RNF220, E3 ubiquitin-protein ligase RNF220, Homo sapiens

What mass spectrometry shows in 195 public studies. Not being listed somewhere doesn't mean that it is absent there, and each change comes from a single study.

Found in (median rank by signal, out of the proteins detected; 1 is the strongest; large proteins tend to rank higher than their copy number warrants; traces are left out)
* iPSC-derived midbrain progenitor cells; no. 1200 of 6700 (1 study)
* 1321N1 cells; no. 2100 of 11000 (1 study)
* A2780 cells; no. 2100 of 7300 (1 study)
* colon goblet cells; no. 2300 of 6800 (1 study)
* transplanted colon organoids; no. 2300 of 6700 (1 study)
* medulloblastoma tumor; no. 2600 of 8300 (1 study)
* VL-17A cells; no. 2400 of 6100 (1 study)
* medulloblastoma; no. 2900 of 7700 (2 studies, 2600 to 3200)
* colon organoids; no. 2900 of 7500 (1 study)
* SK-MEL-28 cells; no. 3600 of 11000 (1 study)
* KBM-7 cells; no. 3000 of 7500 (1 study)
* DAOY cells; no. 3000 of 7000 (1 study)
* U937 cells; no. 3100 of 7300 (1 study)
* Merkel cell carcinoma xenograft tumor (Homo sapiens with Mus musculus); no. 3800 of 11000 (1 study)
* lung adenocarcinoma cells; no. 3200 of 7100 (2 studies, 750 to 5700)
* dentate gyrus; no. 2700 of 4900 (1 study)
* vertebra bone marrow; no. 2800 of 5400 (1 study)
* Hs 578T cells; no. 3000 of 5500 (1 study)
* SK-MEL-147 cells; no. 3600 of 8000 (1 study)
* induced neurons; no. 3700 of 7600 (3 studies, 3500 to 5100)
* LS180 cells; no. 4400 of 11000 (1 study)
* neural progenitor cells; no. 3700 of 7500 (2 studies, 2700 to 4700)
* SW620 cells; no. 3600 of 6800 (3 studies, 3400 to 4500)
* SNU-C5 cells (Homo sapiens with Escherichia coli); no. 4200 of 9100 (1 study)
* K029A cells; no. 3500 of 6300 (1 study)
* NCI-H292 cells; no. 3400 of 6000 (1 study)
* breast tumor; no. 2800 of 4100 (1 study)
* SNU-C5 cells; no. 4000 of 8000 (1 study)
* HEL cells; no. 3300 of 5500 (1 study)
* NCI-H929 cells; no. 4100 of 8500 (1 study)
* JJN-3 cells; no. 4100 of 8400 (1 study)
* lymphoma cell lines; no. 4300 of 9100 (1 study)
* MD55A3 cells; no. 4000 of 7700 (1 study)
* HFFF-TERT fibroblasts (Homo sapiens with Human betaherpesvirus 5); no. 3600 of 6200 (1 study)
* LX-2 cells; no. 4000 of 7300 (2 studies, 3700 to 4200)
* NT2-D1 cells; no. 3200 of 4800 (1 study)
* prostate cancer cells; no. 4600 of 9600 (1 study)
* MM.1S cells; no. 3900 of 7000 (3 studies, 3400 to 5200)
* induced pluripotent stem cells; no. 4200 of 7900 (8 studies, middle half 3700 to 4900)
* Ishikawa cells; no. 3900 of 6800 (1 study)
* RC-K8 cells; no. 4200 of 7800 (1 study)
* IMR-90 cells; no. 4100 of 7500 (1 study)
* HEK293 cells; no. 4100 of 7100 (18 studies, middle half 3500 to 4900)
* U2OS cells; no. 4300 of 8000 (5 studies, 3400 to 5500)
* trophectoderm-like cells; no. 4500 of 8600 (1 study)
* PANC-1 cells; no. 4500 of 8600 (1 study)
* HT-29 cells; no. 4500 of 8600 (2 studies, 4400 to 4600)
* mobilized peripheral blood CD34+ cells; no. 4500 of 8300 (1 study)
* colon cancer cells; no. 3800 of 6100 (1 study)
* melanoma cells; no. 4200 of 7400 (1 study)
* SEM cells; no. 4500 of 8100 (1 study)
* A375 cells; no. 4400 of 8000 (3 studies, 1600 to 5100)
* TIG-3 cells; no. 4100 of 6700 (1 study)
* LPS141 cells; no. 4500 of 8200 (1 study)
* DLD-1 cells; no. 4800 of 9300 (2 studies, 4300 to 5400)
* NALM-6 cells; no. 4500 of 8100 (1 study)
* Flp-In 293 cells; no. 4400 of 7700 (1 study)
* embryoid bodies; no. 5000 of 9500 (1 study)
* BLM cells; no. 4500 of 7700 (1 study)
* HAP1 cells; no. 4400 of 7400 (6 studies, 3400 to 6000)
* memory T cells; no. 3800 of 5500 (1 study)
* K562 cells; no. 4300 of 7000 (8 studies, middle half 3900 to 4800)
* iPSC-derived neurons; no. 4700 of 8200 (2 studies)
* HCT116 cells; no. 4400 of 7300 (10 studies, middle half 3900 to 4800)
* OPM-2 cells; no. 4700 of 8100 (1 study)
* Jurkat cells; no. 4500 of 7500 (7 studies, 3700 to 5800)
* leukemic stem/progenitor cells; no. 4600 of 7800 (1 study)
* T-ALL cells; no. 4500 of 7500 (1 study)
* OECM-1 cells; no. 4300 of 6700 (1 study)
* HEK293T cells; no. 4600 of 7800 (11 studies, middle half 4200 to 4900)
* HEK293 Flp-In cells; no. 4800 of 8400 (1 study)
* vertebra; no. 4000 of 5700 (1 study)
* 22Rv1 cells; no. 4100 of 6000 (3 studies, 2400 to 4500)
* KCNR cells; no. 4900 of 8700 (1 study)
* cancer cell lines; no. 4500 of 7300 (1 study)
* SK-MEL-2 cells; no. 4800 of 8000 (1 study)
* GP2d cells; no. 4200 of 6200 (1 study)
* LP-1 cells; no. 4800 of 8100 (1 study)
* embryonic stem cells; no. 5100 of 9000 (3 studies, 3900 to 5600)
* HepG2 cells; no. 4800 of 8200 (4 studies, 4200 to 5500)
* Mast97 cells; no. 5000 of 8700 (1 study)
* AML cells; no. 4100 of 6000 (1 study)
* SUM159PT cells; no. 4600 of 7200 (1 study)
* A431 cells; no. 4800 of 7900 (1 study)
* A549 cells; no. 4900 of 8000 (5 studies, 3700 to 5500)
* H460 cells; no. 4400 of 6500 (1 study)
* NCI-H660 cells; no. 5300 of 9500 (1 study)
* LNCaP cells; no. 4800 of 7700 (2 studies, 4200 to 5400)
* A549-hACE2 cells; no. 4500 of 6700 (1 study)
* MDA-MB-468 cells; no. 5700 of 11000 (1 study)
* A549-hACE2 cells (Homo sapiens with Severe acute respiratory syndrome coronavirus 2); no. 4500 of 6700 (1 study)
* BT-549 cells; no. 4800 of 7500 (1 study)
* fibroblasts (Homo sapiens with Murine respirovirus); no. 4700 of 7300 (1 study)
* SK-N-BE(2) cells; no. 4800 of 7600 (1 study)
* MIA PaCa-2 cells; no. 4700 of 7000 (1 study)
* pancreatic islets; no. 4600 of 6900 (1 study)
* hESC-derived organoids; no. 4700 of 7200 (1 study)
* D283 Med cells; no. 5500 of 9600 (1 study)
* fibroblasts; no. 4900 of 7500 (2 studies, 4600 to 5100)
* MEG-01 cells; no. 4800 of 7300 (2 studies, 4800 to 4900)
* glioblastoma cells; no. 5300 of 8700 (2 studies, 4300 to 6300)
* NCI-H2030 cells; no. 5100 of 7900 (1 study)
* MDA-MB-231 cells; no. 5300 of 8500 (4 studies, 3400 to 6100)
* iPSC-derived dopaminergic neurons; no. 5400 of 8800 (1 study)
* MCF-7 cells; no. 5100 of 7900 (4 studies, 3500 to 6100)
* CD34+ hematopoietic stem/progenitor cells; no. 4800 of 7000 (1 study)
* Huh7 cells; no. 6000 of 11000 (1 study)
* iPSC-derived neuronal cells; no. 5000 of 7600 (1 study)
* cerebral organoids; no. 5000 of 7500 (3 studies, 4200 to 5100)
* COR-L24 cells; no. 5400 of 8500 (1 study)
* MV4-11 cells; no. 5300 of 8400 (2 studies, 5100 to 5600)
* iPSC-derived neural cells; no. 5300 of 8300 (1 study)
* OCI-Ly1 cells; no. 5200 of 7900 (1 study)
* PC-3 cells; no. 5200 of 7700 (2 studies, 4200 to 6200)
* SW480 cells; no. 5300 of 8000 (2 studies, 4600 to 6000)
* RKO cells; no. 5100 of 7400 (1 study)
* TT cells; no. 5300 of 8100 (1 study)
* SH-SY5Y cells; no. 5500 of 8600 (4 studies, 3600 to 5800)
* NCI-H1975 cells; no. 5300 of 7900 (1 study)
* SW1463 cells; no. 5900 of 8600 (1 study)
* MAST109 cells; no. 6000 of 8700 (1 study)
* T-REx-293 cells; no. 6000 of 8900 (1 study)
* foreskin fibroblasts; no. 6100 of 9000 (1 study)
* colorectal tumor; no. 6700 of 10000 (1 study)

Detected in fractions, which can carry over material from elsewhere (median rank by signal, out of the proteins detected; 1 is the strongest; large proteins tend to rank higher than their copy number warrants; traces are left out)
* IMR-90 cells, soluble fraction; no. 2000 of 7100 (1 study)

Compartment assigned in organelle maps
* nucleus; NCI-H1568 cells, NCI-H1975 cells, NCI-H2009 cells, NCI-H727 cells, HEK293 cells, SGBS preadipocytes
* nucleosol; HCC827 cells, MCF7 cells, NCI-H322 cells

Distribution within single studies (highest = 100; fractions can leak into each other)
* haematopoietic and lymphoid cancer cell lines 100, prostate cancer cell lines 80, large intestine cancer cell lines 67, urinary tract cancer cells 62, down to biliary tract cancer cell lines 37
* CAL-51 cells 100, SUM149PT cells 93, HCC38 cells 74, MDA-MB-157 cells 69, down to HCC1419 cells 54
* KOPN-8 cells 100, SEM cells 56, ALL-PO cells 56, Kasumi-10 cells 52, down to MOLT-14 cells 11
* SK-MEL-147 cells 100, LPS141 cells 64, BLM cells 58, SK-MEL-2 cells 55, down to K562 cells 39

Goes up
* human HEK293 cells | SDHA knockout vs control | 1.7x (n=3)
* human SH-SY5Y neuroblastoma cells | differentiated vs undifferentiated, wild type | 1.6x (n=3)
* chromatin fraction of human U2OS cells | H2O2 (5 min) vs untreated | 2x (n=4)

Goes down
* 10-week cortical organoids differentiated from human induced pluripotent stem cells vs human induced pluripotent stem cells (UCLiOO017-A-1 line) | cortical organoids (IDMA medium) vs undifferentiated iPSCs | 1.8x (n=3)
* cultured human cells | covalent PIN1 inhibitor CL41 vs DMSO | 1.9x (n=2)
* cultured human cells | covalent PIN1 inhibitor CL71 vs DMSO | 2x (n=2)
* human DLD-1 colorectal adenocarcinoma cells | WEHI-092 (6 h) vs DMSO | 2.7x (n=5)
* human GSC456 glioblastoma stem cells | YRDC knockdown vs control knockdown, both in high threonine medium | 1.4x (n=4)
* human HEK cells with inducible His-tagged SPG7 | doxycycline-induced SPG7 E409Q vs uninduced (DMSO) | 1.7x (n=5)
* human HEK293T cells | MG132 vs DMSO in cysteine-free medium | 1.7x (n=4)
* CD34-positive hematopoietic stem cells from mobilized peripheral blood of healthy donors, expanded in vitro | 14 days on 3D PDMS scaffolds vs day 0 | 1.6x (n=4)
* human HepG2 hepatoma cells | acetaminophen vs DMSO vehicle | 1.7x (n=3)
* NP-40-insoluble fraction of human IMR90 lung fibroblasts | replicative senescent vs proliferative | 1.7x (n=4)
* proliferative early-passage human IMR90 lung fibroblasts | Inflachromene (5 days) vs untreated | 1.5x (n=3)
* proliferative early-passage human IMR90 lung fibroblasts | serum starvation (0.01% FBS, 1 day) vs complete medium | 1.8x (n=3)
* human hiPSC-derived Ngn2-induced neurons vs human hiPSCs | Ngn2-induced neurons (18 days) vs hiPSCs | 1.8x (n=2)
* H9 human embryonic stem cells differentiating into induced neurons by NGN2 induction | day 1 vs day 0 of neuronal differentiation | 2.3x (n=2)
* H9 human embryonic stem cells differentiating into induced neurons by NGN2 induction | day 2 vs day 0 of neuronal differentiation | 1.9x (n=2)
* H9 human embryonic stem cells differentiating into induced neurons by NGN2 induction | day 4 vs day 0 of neuronal differentiation | 2.1x (n=2)
* H9 human embryonic stem cells differentiating into induced neurons by NGN2 induction | day 6 vs day 0 of neuronal differentiation | 1.8x (n=2); this study has 4 more such comparisons
* human iPSC-derived cells carrying doxycycline-inducible NGN2, cultured feeder-free | day 14 of neuronal induction vs undifferentiated iPSCs | 1.6x (n=3)
* human NGN3-inducible iPSC-derived neurons (NGN3m line) differentiated in culture | day 5 vs day 3 of doxycycline-induced NGN3 differentiation | quantified only in Day 3 (n=3)
* human Ff-I01 iPSCs differentiated into hepatocyte-like cells in 2D culture | day 4 of differentiation vs day 0 iPSCs | 1.4x (n=2)
* human Ff-I01 iPSCs differentiated into hepatocyte-like cells in 2D culture | day 7 of differentiation vs day 0 iPSCs | 1.7x (n=3)
* human Ff-I01 iPSCs differentiated into hepatocyte-like cells in 2D culture | day 9 of differentiation vs day 0 iPSCs | 1.7x (n=3)
* human Ff-I01 iPSCs differentiated into hepatocyte-like cells in 2D culture | day 11 of differentiation vs day 0 iPSCs | 1.9x (n=3); this study has 3 more such comparisons
* human K562 chronic myeloid leukemia cells and their imatinib-resistant derivative ImR | imatinib-resistant ImR vs parental K562, both drug-free | 1.3x (n=4)
* human LNCaP cells grown in charcoal-stripped serum medium | 10 nM R1881 vs ethanol vehicle | 1.8x (n=3)
* human LNCaP cells | compound T (48 h) vs DMSO | 1.6x (n=3)
* human MDA-MB-231 triple-negative breast cancer cells | cisplatin-resistant vs cisplatin-sensitive | 1.5x (n=3)
* human MDA-MB-231 breast cancer cells | palbociclib (7 days) vs DMSO, in serum-containing medium | 2.1x (n=2)
* human MDA-MB-231 breast cancer cells | palbociclib (7 days) vs DMSO, serum-free medium for the last 24 h | 1.9x (n=3)
* in vitro polarized macrophages derived from blood monocytes of healthy donors | M1 polarization (LPS + IFN-gamma) vs M2 polarization (IL-4 + IL-13) | quantified only in M2 macrophages (n=3)
* human NCI-H1944 lung adenocarcinoma cells | IFN-γ (48 h) vs no IFN-γ, both with negative control siRNA | 1.5x (n=3)
* human NCI-H1944 lung adenocarcinoma cells | IFN-γ (48 h) vs no IFN-γ, both with PTP4A1 siRNA | 1.3x (n=3)
* human OMM2.5 uveal melanoma cells expressing Cas9 with a doxycycline-inducible CDS2 sgRNA | doxycycline-induced CDS2 knockout vs DMSO vehicle | 1.4x (n=3)
* pancreatic cells differentiated in vitro from human embryonic stem cell line HUES8 | day 59 duct-like organoids vs day 13 pancreatic progenitors | 1.4x (n=3)
* human PC3 cells | compound T (48 h) vs DMSO | 2.8x (n=3)
* human RC-K8 lymphoma cell clones | ZNF217 knockout vs wild type | 1.3x (n=4)
* human ReNcell neural stem cells differentiated into neurons | day 8 vs day 0 of neuronal induction, 2D culture | 1.4x (n=2)
* human ReNcell neural stem cells differentiated into neurons | day 18 vs day 0 of neuronal induction, 2D culture | 1.5x (n=2)
* human SH-SY5Y neuroblastoma cells | heterozygous USP7 knockout vs wild type, undifferentiated | 2.3x (n=3)
* human SH-SY5Y neuroblastoma cells | differentiation for 10 days vs undifferentiated, wild type | 2.3x (n=3)
* PMA-differentiated human THP-1 macrophages | MVA infection (12 h) vs mock-infected (12 h) | 1.5x (n=2)
* PMA-differentiated human THP-1 macrophages | MVA infection with cytosine arabinoside (12 h) vs mock-infected (12 h) | 1.5x (n=2)
* human U937 promonocytic cells | DON vs untreated | 1.9x (n=3)
* human U937 promonocytic cells | DON plus prostratin vs untreated | 1.9x (n=3)

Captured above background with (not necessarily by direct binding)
* affinity enrichments from human HEK293 cell extracts | ubiquitin bait vs empty beads | quantified only in Ub (n=3)
* affinity enrichments from human HEK293 cell extracts | pS65-ubiquitin bait vs empty beads | quantified only in pUb (n=3)
* affinity enrichments from human HEK293 cell extracts | non-hydrolyzable pS65-ubiquitin bait vs empty beads | quantified only in nh-pUb (n=3)
* streptavidin pull-downs of biotinylated proteins from human HEK293 (Flp-In T-REx) cells expressing PSMA4-miniTurbo vs streptavidin pull-downs of biotinylated proteins from human HEK293 (Flp-In T-REx) cells expressing miniTurbo alone | PSMA4-miniTurbo pull-down vs miniTurbo-only control pull-down, both untreated | 8.3x (n=4)
* Strep-Tactin pull-downs from human HEK293T cell lysate | ubiquitin pull-down vs empty beads | quantified only in ubiquitin (n=3)

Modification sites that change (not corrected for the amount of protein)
* K184 acetylation (Q5VTB9): human HAP1 cells | MS-275 (3 µM, 6 h) vs untreated | 1.3x lower (n=3)
* K451 ubiquitination (GlyGly-Lys) (Q5VTB9): human A549-ACE2 cells | SARS-CoV-2 infection (24 h) vs mock | 2x lower (n=4)